## Phosphorylation sites in human HEL erythroleukaemia cells after YBX1 knockdown

HEL is a human erythroleukaemia cell line that carries the JAK2 V617F mutation and depends on JAK2 signalling. YBX1 is an RNA- and DNA-binding protein involved in mRNA splicing, stability and translation, and it is itself phosphorylated downstream of mutant JAK2. Cells were given either of two independent shRNAs against YBX1 or a non-targeting shRNA, and phosphopeptides were enriched before label-free mass spectrometry.

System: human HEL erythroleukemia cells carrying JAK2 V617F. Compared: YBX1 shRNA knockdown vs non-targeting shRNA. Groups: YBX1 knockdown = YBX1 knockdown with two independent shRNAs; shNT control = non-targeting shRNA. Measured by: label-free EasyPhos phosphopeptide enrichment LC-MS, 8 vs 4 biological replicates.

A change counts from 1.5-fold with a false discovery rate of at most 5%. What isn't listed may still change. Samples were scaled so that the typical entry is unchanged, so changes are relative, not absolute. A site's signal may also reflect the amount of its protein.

Of 12291 phosphorylation sites compared, 19 were higher and 13 lower in “YBX1 knockdown” than in “shNT control”.

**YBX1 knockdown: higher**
gene name	residue	accession	protein	fold	same direction in	q
ABCC1	T931	P33527	Multidrug resistance-associated protein 1	33×	3/3	0.03
PRKCD	S506	Q05655	Protein kinase C delta type	16×	4/4	0.008
SRRM2	S311	Q9UQ35	Serine/arginine repetitive matrix protein 2	13×	4/4	0.008
MTDH	S415	Q86UE4	Protein LYRIC	7.6×	8/8	0.001
USP48	S888	Q86UV5	Ubiquitin carboxyl-terminal hydrolase 48	6.8×	8/8	0.008
MCM7	S365	P33993	DNA replication licensing factor MCM7	6.4×	7/7	0.04
RIF1	S2393	Q5UIP0	Telomere-associated protein RIF1	5.7×	8/8	0.03
BIN2	T446	Q9UBW5	Bridging integrator 2	5.1×	7/7	0.04
NCL	S563	P19338	Nucleolin	3.8×	8/8	0.03
AIP	S43	O00170	AH receptor-interacting protein	3.8×	7/7	0.04
HNRNPA2B1	T176	P22626	Heterogeneous nuclear ribonucleoproteins A2/B1	3.6×	8/8	0.05
SRRM1	S814	E9PCT1		3.1×	8/8	0.03
EIF5B	S186	O60841	Eukaryotic translation initiation factor 5B	3.1×	8/8	0.03
GNL1	S32 and/or S34	P36915	Guanine nucleotide-binding protein-like 1	2.7×	8/8	0.04
RFX5	S10	P48382	DNA-binding protein RFX5	2.5×	8/8	0.03
ZNF281	S651	Q9Y2X9	Zinc finger protein 281	2.3×	8/8	0.04
TMCC1	S382	O94876	Transmembrane and coiled-coil domains protein 1	2.3×	8/8	0.03
HNRNPM	S575	P52272	Heterogeneous nuclear ribonucleoprotein M	2.3×	8/8	0.03
SUPT16H	S650	Q9Y5B9	FACT complex subunit SPT16	2.2×	8/8	0.04

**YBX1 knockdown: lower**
gene	residue	accession	name	fold	same direction in	q
KDM4C	S559	Q9H3R0	Lysine-specific demethylase 4C	33×	4/4	0.001
VENTX	S6	O95231	Homeobox protein VENTX	12×	2/2	0.03
SNIP1	T57	Q8TAD8	Smad nuclear-interacting protein 1	5.4×	7/7	0.04
PCBP2	S330	Q15366	Poly(rC)-binding protein 2	5.2×	2/2	0.03
MAP3K4	S1252	Q9Y6R4	Mitogen-activated protein kinase kinase kinase 4	4.4×	4/4	0.03
CIC	S2282	Q96RK0	Protein capicua homolog	4.2×	3/3	0.04
CIC	S2291	Q96RK0	Protein capicua homolog	4×	4/4	0.04
INPP5D	S243	Q92835	Phosphatidylinositol 3,4,5-trisphosphate 5-phosphatase 1	3.9×	8/8	0.04
RBMX	S249	P38159	RNA-binding motif protein, X chromosome	3.7×	5/5	0.03
BTF3	S30	P20290	Transcription factor BTF3	2.8×	8/8	0.03
PPP1R10	S313	Q96QC0	Serine/threonine-protein phosphatase 1 regulatory subunit 10	2.7×	8/8	0.03
ATF2	T69	P15336	Cyclic AMP-dependent transcription factor ATF-2	2.5×	8/8	0.03
SNTB2	S95	Q13425	Beta-2-syntrophin	2.3×	8/8	0.03

Sites that shift include several on RNA-processing proteins such as SRRM1, SRRM2, HNRNPA2B1 and HNRNPM (higher) and RBMX and PCBP2 (lower). Two sites on CIC, a transcriptional repressor controlled by ERK signalling, are lower after knockdown. The phosphoproteome was not normalised to protein amounts, so some changes may reflect altered protein levels rather than altered phosphorylation.